Interactors of HA-tagged TVAG_370860 pulled down from Trichomonas vaginalis hydrogenosomes

Trichomonas vaginalis, a sexually transmitted parasitic protist, has hydrogenosomes in place of conventional mitochondria. These organelles retain a protein import system whose inner membrane translocase is highly divergent. Here an HA-tagged version of TVAG_370860 was expressed in the parasite. Hydrogenosomes were isolated and crosslinked with DSP, the membranes were solubilized, and the tagged protein was captured with anti-HA beads; pull-downs from the untagged parent strain served as the background control.

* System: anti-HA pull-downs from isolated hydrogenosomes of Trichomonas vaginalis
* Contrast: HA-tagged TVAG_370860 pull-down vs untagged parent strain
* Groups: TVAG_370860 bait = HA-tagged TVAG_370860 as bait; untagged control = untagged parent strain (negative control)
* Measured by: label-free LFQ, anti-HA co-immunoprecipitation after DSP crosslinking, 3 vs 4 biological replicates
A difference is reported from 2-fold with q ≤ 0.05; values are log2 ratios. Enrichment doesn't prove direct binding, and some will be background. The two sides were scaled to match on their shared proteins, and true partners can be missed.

Of 115 proteins compared, 28 were enriched.

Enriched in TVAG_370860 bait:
* HMP31 (Hydrogenosomal membrane protein 31) [Q9NI37]  +4.4, 3/3 agree, q=3e-05
* TVAG_440200 (Uncharacterized protein) [A2FDM3]  +3.7, 3/3 agree, q=2e-05
* TVAG_277930 (CS domain-containing protein) [A2DU34]  +3.3, 3/3 agree, q=8e-05
* trxp (Thioredoxin peroxidase) [Q8IEV2]  +3.2, 3/3 agree, q=9e-06
* TVAG_248450 (peptidyl-tRNA hydrolase) [A2E781]  +3.1, 3/3 agree, q=0.0002
* TVAG_455090 (Mitochondrial carrier protein) [A2FMX1]  +3.1, 3/3 agree, q=0.0001
* TVAG_104250 (Hydrogenosomal membrane protein Hmp35) [A2FTN9]  +2.4, 3/3 agree, q=6e-05
* TVAG_195900 (Uncharacterized protein) [A2ETM9]  +2.4, 3/3 agree, q=0.001
* TVAG_051820 (Mitochondrial carrier protein) [A2FII9]  +2.3, 3/3 agree, q=0.0008
* TVAG_159730 (Ras-related protein Rab-7b) [Q4G2D2]  +2.0, 3/3 agree, q=5e-05
* TVAG_450220 (Uncharacterized protein) [A2G8G1]  +1.9, 2/2 agree, q=0.02
* TVAG_287510 (Uncharacterized protein) [A2FKF0]  +1.8, 3/3 agree, q=0.01
* TVAG_166100 (Uncharacterized protein) [A2DE17]  +1.7, 3/3 agree, q=0.02
* TVAG_137880 (Peptidyl-prolyl cis-trans isomerase) [A2EC21]  +1.5, 3/3 agree, q=0.001
* TVAG_447580 (Uncharacterized protein) [A2DS29]  +1.4, 3/3 agree, q=0.006
* TVAG_148040 (ADP-ribosylation factor 1, putative) [A2FQW2]  +1.1, 3/3 agree, q=0.004
* TVAG_282070 (Small GTP-binding protein, putative) [A2E9S2]  +1.1, 2/2 agree, q=0.008

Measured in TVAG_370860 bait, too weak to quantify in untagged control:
* TVAG_399830 (Uncharacterized protein) [A2G8G6]  3/3 replicates
* TVAG_262210 (Mitochondrial carrier protein) [A2DUD3]  3/3 replicates
* TVAG_283120 (Uncharacterized protein) [A2DEL5]  3/3 replicates
* TVAG_028050 (Uncharacterized protein) [A2E544]  3/3 replicates
* TVAG_137270 (CS domain-containing protein) [A2FNS9]  3/3 replicates
* TVAG_349870 (Small Rab GTPase RabD4) [Q4G289]  3/3 replicates
* TVAG_222920 (purine-nucleoside phosphorylase) [A2FHY6]  3/3 replicates
* TVAG_011550 (Uncharacterized protein) [A2FQM8]  3/3 replicates
* TVAG_436310 (Leucine Rich Repeat family protein) [A2G5J6]  3/3 replicates
* TVAG_178100 (Bacterial surface antigen (D15) domain-containing protein) [A2DIG2]  3/3 replicates
* TVAG_450060 (Uncharacterized protein) [A2G998]  3/3 replicates

Hydrogenosomal membrane protein 31 heads the list; thioredoxin peroxidase, mitochondrial carrier proteins and Hmp35 are also strongly enriched, and the carriers point to the hydrogenosomal inner membrane. Small GTPases such as Rab-7b, RabD4 and ADP-ribosylation factor 1 are also enriched; these are usually cytosolic and may reflect nonspecific carry-over from the organelle preparation. Crosslinking before lysis can capture transient partners and imported substrates along with stable complex members.